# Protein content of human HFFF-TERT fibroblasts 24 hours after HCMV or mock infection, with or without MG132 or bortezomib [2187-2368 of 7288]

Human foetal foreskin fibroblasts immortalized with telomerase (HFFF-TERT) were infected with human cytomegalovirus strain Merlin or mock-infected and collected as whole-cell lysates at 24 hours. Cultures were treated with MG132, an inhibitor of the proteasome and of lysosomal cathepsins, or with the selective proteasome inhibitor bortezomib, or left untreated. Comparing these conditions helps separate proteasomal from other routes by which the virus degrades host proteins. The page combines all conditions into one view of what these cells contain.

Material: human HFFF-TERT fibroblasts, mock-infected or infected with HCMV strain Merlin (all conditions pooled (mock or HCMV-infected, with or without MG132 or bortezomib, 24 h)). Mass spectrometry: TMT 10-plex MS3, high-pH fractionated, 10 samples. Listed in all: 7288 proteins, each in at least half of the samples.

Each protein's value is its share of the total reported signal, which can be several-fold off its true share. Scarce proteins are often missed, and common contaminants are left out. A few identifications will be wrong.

| rank | gene | accession | protein name | abundance (%) |
| --- | --- | --- | --- | --- |
| 2187 | HMGA2 | P52926 | High mobility group protein HMGI-C | 0.011 |
| 2188 | NOL8 | Q76FK4 | Nucleolar protein 8 | 0.011 |
| 2189 | CTSA | P10619 | Lysosomal protective protein | 0.011 |
| 2190 | SEC62 | Q99442 | Translocation protein SEC62 | 0.011 |
| 2191 | SUN1 | O94901 | SUN domain-containing protein 1 | 0.011 |
| 2192 | MFAP1 | P55081 | Microfibrillar-associated protein 1 | 0.011 |
| 2193 | PRPSAP1 | Q14558 | Phosphoribosyl pyrophosphate synthase-associated protein 1 | 0.011 |
| 2194 | PPIL4 | Q8WUA2 | Peptidyl-prolyl cis-trans isomerase-like 4 | 0.011 |
| 2195 | NID2 | Q14112 | Nidogen-2 | 0.011 |
| 2196 | ARAP1 | Q96P48 | Arf-GAP with Rho-GAP domain, ANK repeat and PH domain-containing protein 1 | 0.011 |
| 2197 | ATOX1 | O00244 | Copper transport protein ATOX1 | 0.011 |
| 2198 | GATD3 | P0DPI2 | Glutamine amidotransferase-like class 1 domain-containing protein 3, mitochondrial | 0.011 |
| 2199 | TMX1 | Q9H3N1 | Thioredoxin-related transmembrane protein 1 | 0.011 |
| 2200 | MICAL1 | Q8TDZ2 | [F-actin]-monooxygenase MICAL1 | 0.011 |
| 2201 | GOLIM4 | O00461 | Golgi integral membrane protein 4 | 0.011 |
| 2202 | SKIC8 | Q9GZS3 | Superkiller complex protein 8 | 0.011 |
| 2203 | ARSB | P15848 | Arylsulfatase B | 0.011 |
| 2204 | TWSG1 | Q9GZX9 | Twisted gastrulation protein homolog 1 | 0.011 |
| 2205 | SAMM50 | Q9Y512 | Sorting and assembly machinery component 50 homolog | 0.011 |
| 2206 | GIT2 | Q14161 | ARF GTPase-activating protein GIT2 | 0.011 |
| 2207 | RDH11 | Q8TC12 | Retinol dehydrogenase 11 | 0.011 |
| 2208 | TMEM119 | Q4V9L6 | Transmembrane protein 119 | 0.011 |
| 2209 | ATP2C1 | P98194 | Calcium-transporting ATPase type 2C member 1 | 0.011 |
| 2210 | SLC25A31 | Q9H0C2 | ADP/ATP translocase 4 | 0.011 |
| 2211 | SH2D4A | Q9H788 | SH2 domain-containing protein 4A | 0.011 |
| 2212 | IFIH1 | Q9BYX4 | Interferon-induced helicase C domain-containing protein 1 | 0.011 |
| 2213 | RICTOR | Q6R327 | Rapamycin-insensitive companion of mTOR | 0.011 |
| 2214 | CWC27 | Q6UX04 | Spliceosome-associated protein CWC27 homolog | 0.011 |
| 2215 | BCAR1 | P56945 | Breast cancer anti-estrogen resistance protein 1 | 0.011 |
| 2216 | COPE | O14579 | Coatomer subunit epsilon | 0.011 |
| 2217 | THOC3 | Q96J01 | THO complex subunit 3 | 0.011 |
| 2218 | PLCB3 | Q01970 | 1-phosphatidylinositol 4,5-bisphosphate phosphodiesterase beta-3 | 0.011 |
| 2219 | IRF2BPL | Q9H1B7 | Probable E3 ubiquitin-protein ligase IRF2BPL | 0.011 |
| 2220 | RAB1B | Q9H0U4 | Ras-related protein Rab-1B | 0.011 |
| 2221 | GPX8 | Q8TED1 | Probable glutathione peroxidase 8 | 0.011 |
| 2222 | NCOR1 | O75376 | Nuclear receptor corepressor 1 | 0.011 |
| 2223 | TNKS | O95271 | Poly [ADP-ribose] polymerase tankyrase-1 | 0.011 |
| 2224 | HSPA12A | O43301 | Heat shock 70 kDa protein 12A | 0.011 |
| 2225 | SFRP1 | Q8N474 | Secreted frizzled-related protein 1 | 0.011 |
| 2226 | WDR11 | Q9BZH6 | WD repeat-containing protein 11 | 0.011 |
| 2227 | CERT1 | Q9Y5P4 | Ceramide transfer protein | 0.011 |
| 2228 | BAIAP2 | Q9UQB8 | BAR/IMD domain-containing adapter protein 2 | 0.011 |
| 2229 | ANO6 | Q4KMQ2 | Anoctamin-6 | 0.011 |
| 2230 | SYNPO2 | Q9UMS6 | Synaptopodin-2 | 0.011 |
| 2231 | RAB34 | Q9BZG1 | Ras-related protein Rab-34 | 0.011 |
| 2232 | WASL | O00401 | Actin nucleation-promoting factor WASL | 0.011 |
| 2233 | ITGB5 | P18084 | Integrin beta-5 | 0.011 |
| 2234 | EBNA1BP2 | Q99848 | Probable rRNA-processing protein EBP2 | 0.011 |
| 2235 | RPS4Y2 | Q8TD47 | Small ribosomal subunit protein eS4, Y isoform 2 | 0.011 |
| 2236 | UTP4 | Q969X6 | U3 small nucleolar RNA-associated protein 4 homolog | 0.011 |
| 2237 | MTR | Q99707 | Methionine synthase | 0.011 |
| 2238 | RBM17 | Q96I25 | Splicing factor 45 | 0.011 |
| 2239 | APOL2 | Q9BQE5 | Apolipoprotein L2 | 0.011 |
| 2240 | RBM10 | P98175 | RNA-binding protein 10 | 0.011 |
| 2241 | LNPK | Q9C0E8 | Endoplasmic reticulum junction formation protein lunapark | 0.011 |
| 2242 | YKT6 | O15498 | Synaptobrevin homolog YKT6 | 0.011 |
| 2243 | FAM98B | Q52LJ0 | Protein FAM98B | 0.011 |
| 2244 | BCR | P11274 | Breakpoint cluster region protein | 0.011 |
| 2245 | BABAM1 | Q9NWV8 | BRISC and BRCA1-A complex member 1 | 0.011 |
| 2246 | SAMD9 | Q5K651 | Sterile alpha motif domain-containing protein 9 | 0.011 |
| 2247 | MORF4L1 | Q9UBU8 | Mortality factor 4-like protein 1 | 0.011 |
| 2248 | POGZ | Q7Z3K3 | Pogo transposable element with ZNF domain | 0.011 |
| 2249 | LUC7L | Q9NQ29 | Putative RNA-binding protein Luc7-like 1 | 0.011 |
| 2250 | MSH3 | P20585 | DNA mismatch repair protein Msh3 | 0.011 |
| 2251 | SETD2 | Q9BYW2 | Histone-lysine N-methyltransferase SETD2 | 0.011 |
| 2252 | TBC1D2B | Q9UPU7 | TBC1 domain family member 2B | 0.011 |
| 2253 | IMPA1 | P29218 | Inositol monophosphatase 1 | 0.011 |
| 2254 | FRYL | O94915 | Protein furry homolog-like | 0.011 |
| 2255 | VWA8 | A3KMH1 | von Willebrand factor A domain-containing protein 8 | 0.011 |
| 2256 | MORF4L2 | Q15014 | Mortality factor 4-like protein 2 | 0.011 |
| 2257 | NCDN | Q9UBB6 | Neurochondrin | 0.011 |
| 2258 | SH3RF1 | Q7Z6J0 | E3 ubiquitin-protein ligase SH3RF1 | 0.011 |
| 2259 | DPM1 | O60762 | Dolichol-phosphate mannosyltransferase subunit 1 | 0.011 |
| 2260 | FYTTD1 | Q96QD9 | UAP56-interacting factor | 0.011 |
| 2261 | MYO10 | Q9HD67 | Unconventional myosin-X | 0.011 |
| 2262 | BTAF1 | O14981 | TATA-binding protein-associated factor 172 | 0.011 |
| 2263 | SH3BP4 | Q9P0V3 | SH3 domain-binding protein 4 | 0.011 |
| 2264 | LSG1 | Q9H089 | Large subunit GTPase 1 homolog | 0.011 |
| 2265 | LYAR | Q9NX58 | Cell growth-regulating nucleolar protein | 0.011 |
| 2266 | SH3BP1 | Q9Y3L3 | SH3 domain-binding protein 1 | 0.011 |
| 2267 | GNS | P15586 | N-acetylglucosamine-6-sulfatase | 0.011 |
| 2268 | CDC27 | P30260 | Cell division cycle protein 27 homolog | 0.011 |
| 2269 | PDCL3 | Q9H2J4 | Phosducin-like protein 3 | 0.011 |
| 2270 | FMR1 | Q06787 | Fragile X messenger ribonucleoprotein 1 | 0.011 |
| 2271 | SPAST | Q9UBP0 | Spastin | 0.011 |
| 2272 | PAPOLA | P51003 | Poly(A) polymerase alpha | 0.011 |
| 2273 | C1R | P00736 | Complement C1r subcomponent | 0.011 |
| 2274 | ITGB3 | P05106 | Integrin beta-3 | 0.011 |
| 2275 | APLP2 | Q06481 | Amyloid beta precursor like protein 2 | 0.011 |
| 2276 | SMG8 | Q8ND04 | Nonsense-mediated mRNA decay factor SMG8 | 0.011 |
| 2277 | PPP2R1B | P30154 | Serine/threonine-protein phosphatase 2A 65 kDa regulatory subunit A beta isoform | 0.011 |
| 2278 | SCYL2 | Q6P3W7 | SCY1-like protein 2 | 0.011 |
| 2279 | ACTR1A | P61163 | Alpha-centractin | 0.011 |
| 2280 | LGALS8 | O00214 | Galectin-8 | 0.011 |
| 2281 | HRAS | P01112 | GTPase HRas | 0.011 |
| 2282 | SLFN5 | Q08AF3 | Schlafen family member 5 | 0.011 |
| 2283 | SLC25A1 | P53007 | Tricarboxylate transport protein, mitochondrial | 0.011 |
| 2284 | NEFM | P07197 | Neurofilament medium polypeptide | 0.011 |
| 2285 | ARFGEF2 | Q9Y6D5 | Brefeldin A-inhibited guanine nucleotide-exchange protein 2 | 0.011 |
| 2286 | AHCYL1 | O43865 | S-adenosylhomocysteine hydrolase-like protein 1 | 0.011 |
| 2287 | FTH1 | P02794 | Ferritin heavy chain | 0.011 |
| 2288 | QDPR | P09417 | Dihydropteridine reductase | 0.011 |
| 2289 | PAF1 | Q8N7H5 | RNA polymerase II-associated factor 1 homolog | 0.011 |
| 2290 | NUDT9 | Q9BW91 | ADP-ribose pyrophosphatase, mitochondrial | 0.011 |
| 2291 | SYNPO | Q8N3V7 | Synaptopodin | 0.011 |
| 2292 | VPS18 | Q9P253 | Vacuolar protein sorting-associated protein 18 homolog | 0.011 |
| 2293 | RBM15 | Q96T37 | RNA-binding protein 15 | 0.011 |
| 2294 | KIDINS220 | Q9ULH0 | Kinase D-interacting substrate of 220 kDa | 0.011 |
| 2295 | VAC14 | Q08AM6 | Protein VAC14 homolog | 0.011 |
| 2296 | SUMO3 | P55854 | Small ubiquitin-related modifier 3 | 0.01 |
| 2297 | MICALL1 | Q8N3F8 | MICAL-like protein 1 | 0.01 |
| 2298 | YES1 | P07947 | Tyrosine-protein kinase Yes | 0.01 |
| 2299 | ATG7 | O95352 | Ubiquitin-like modifier-activating enzyme ATG7 | 0.01 |
| 2300 | ARFGAP1 | Q8N6T3 | ADP-ribosylation factor GTPase-activating protein 1 | 0.01 |
| 2301 | IKBKB | O14920 | Inhibitor of nuclear factor kappa-B kinase subunit beta | 0.01 |
| 2302 | TRIM33 | Q9UPN9 | E3 ubiquitin-protein ligase TRIM33 | 0.01 |
| 2303 | SURF6 | O75683 | Surfeit locus protein 6 | 0.01 |
| 2304 | HMGN5 | P82970 | High mobility group nucleosome-binding domain-containing protein 5 | 0.01 |
| 2305 | FBLIM1 | Q8WUP2 | Filamin-binding LIM protein 1 | 0.01 |
| 2306 | UTP18 | Q9Y5J1 | U3 small nucleolar RNA-associated protein 18 homolog | 0.01 |
| 2307 | GGA1 | Q9UJY5 | ADP-ribosylation factor-binding protein GGA1 | 0.01 |
| 2308 | SNX17 | Q15036 | Sorting nexin-17 | 0.01 |
| 2309 | CIP2A | Q8TCG1 | Protein CIP2A | 0.01 |
| 2310 | UQCRFS1 | P47985 | Cytochrome b-c1 complex subunit Rieske, mitochondrial | 0.01 |
| 2311 | HMBS | P08397 | Porphobilinogen deaminase | 0.01 |
| 2312 | COG1 | Q8WTW3 | Conserved oligomeric Golgi complex subunit 1 | 0.01 |
| 2313 | COX5A | P20674 | Cytochrome c oxidase subunit 5A, mitochondrial | 0.01 |
| 2314 | RB1CC1 | Q8TDY2 | RB1-inducible coiled-coil protein 1 | 0.01 |
| 2315 | HTT | P42858 | Huntingtin | 0.01 |
| 2316 | ANXA3 | P12429 | Annexin A3 | 0.01 |
| 2317 | KNTC1 | P50748 | Kinetochore-associated protein 1 | 0.01 |
| 2318 | DDX10 | Q13206 | Probable ATP-dependent RNA helicase DDX10 | 0.01 |
| 2319 | HSD17B12 | Q53GQ0 | Very-long-chain 3-oxoacyl-CoA reductase | 0.01 |
| 2320 | HMGN2 | P05204 | Non-histone chromosomal protein HMG-17 | 0.01 |
| 2321 | CPSF1 | Q10570 | Cleavage and polyadenylation specificity factor subunit 1 | 0.01 |
| 2322 | GTF2B | Q00403 | Transcription initiation factor IIB | 0.01 |
| 2323 | NMI | Q13287 | N-myc-interactor | 0.01 |
| 2324 | DTD1 | Q8TEA8 | D-aminoacyl-tRNA deacylase 1 | 0.01 |
| 2325 | POM121 | Q96HA1 | Nuclear envelope pore membrane protein POM 121 | 0.01 |
| 2326 | MAP4K5 | Q9Y4K4 | Mitogen-activated protein kinase kinase kinase kinase 5 | 0.01 |
| 2327 | GABARAPL1 | Q9H0R8 | Gamma-aminobutyric acid receptor-associated protein-like 1 | 0.01 |
| 2328 | RB1 | P06400 | Retinoblastoma-associated protein | 0.01 |
| 2329 | RASA1 | P20936 | Ras GTPase-activating protein 1 | 0.01 |
| 2330 | PDE4DIP | Q5VU43 | Myomegalin | 0.01 |
| 2331 | STX12 | Q86Y82 | Syntaxin-12 | 0.01 |
| 2332 | NCEH1 | Q6PIU2 | Neutral cholesterol ester hydrolase 1 | 0.01 |
| 2333 | BRIX1 | Q8TDN6 | Ribosome biogenesis protein BRX1 homolog | 0.01 |
| 2334 | KIF3B | O15066 | Kinesin-like protein KIF3B | 0.01 |
| 2335 | ZC2HC1A | Q96GY0 | Zinc finger C2HC domain-containing protein 1A | 0.01 |
| 2336 | USP16 | Q9Y5T5 | Ubiquitin carboxyl-terminal hydrolase 16 | 0.01 |
| 2337 | SNX18 | Q96RF0 | Sorting nexin-18 | 0.01 |
| 2338 | MAP2K1 | Q02750 | Dual specificity mitogen-activated protein kinase kinase 1 | 0.01 |
| 2339 | SEPHS1 | P49903 | Selenide, water dikinase 1 | 0.01 |
| 2340 | STAT2 | P52630 | Signal transducer and activator of transcription 2 | 0.01 |
| 2341 | REEP3 | Q6NUK4 | Receptor expression-enhancing protein 3 | 0.01 |
| 2342 | MRPL11 | Q9Y3B7 | Large ribosomal subunit protein uL11m | 0.01 |
| 2343 | PLRG1 | O43660 | Pleiotropic regulator 1 | 0.01 |
| 2344 | BSG | P35613 | Basigin | 0.01 |
| 2345 | SMG1 | Q96Q15 | Serine/threonine-protein kinase SMG1 | 0.01 |
| 2346 | PARG | Q86W56 | Poly(ADP-ribose) glycohydrolase | 0.01 |
| 2347 | ABCD3 | P28288 | ATP-binding cassette sub-family D member 3 | 0.01 |
| 2348 | ANAPC7 | Q9UJX3 | Anaphase-promoting complex subunit 7 | 0.01 |
| 2349 | HAGH | Q16775 | Hydroxyacylglutathione hydrolase, mitochondrial | 0.01 |
| 2350 | AKAP17A | Q02040 | A-kinase anchor protein 17A | 0.01 |
| 2351 | MORC2 | Q9Y6X9 | ATPase MORC2 | 0.01 |
| 2352 | LAMTOR5 | O43504 | Ragulator complex protein LAMTOR5 | 0.01 |
| 2353 | ACOX1 | Q15067 | Peroxisomal acyl-coenzyme A oxidase 1 | 0.01 |
| 2354 | TNRC6B | Q9UPQ9 | Trinucleotide repeat-containing gene 6B protein | 0.01 |
| 2355 | SMC6 | Q96SB8 | Structural maintenance of chromosomes protein 6 | 0.01 |
| 2356 | GBP3 | Q9H0R5 | Guanylate-binding protein 3 | 0.01 |
| 2357 | MRPL47 | Q9HD33 | Large ribosomal subunit protein uL29m | 0.01 |
| 2358 | S100A16 | Q96FQ6 | Protein S100-A16 | 0.01 |
| 2359 | PRKAB1 | Q9Y478 | 5'-AMP-activated protein kinase subunit beta-1 | 0.01 |
| 2360 | PMPCB | O75439 | Mitochondrial-processing peptidase subunit beta | 0.01 |
| 2361 | PTPRK | Q15262 | Receptor-type tyrosine-protein phosphatase kappa | 0.01 |
| 2362 | EP400 | Q96L91 | E1A-binding protein p400 | 0.01 |
| 2363 | TFAM | Q00059 | Transcription factor A, mitochondrial | 0.01 |
| 2364 | NUP188 | Q5SRE5 | Nucleoporin NUP188 | 0.01 |
| 2365 | DENND4C | Q5VZ89 | DENN domain-containing protein 4C | 0.01 |
| 2366 | U2AF1L5 | P0DN76 | Splicing factor U2AF 35 kDa subunit-like protein | 0.01 |
| 2367 | PGRMC2 | O15173 | Membrane-associated progesterone receptor component 2 | 0.01 |
| 2368 | PKN1 | Q16512 | Serine/threonine-protein kinase N1 | 0.01 |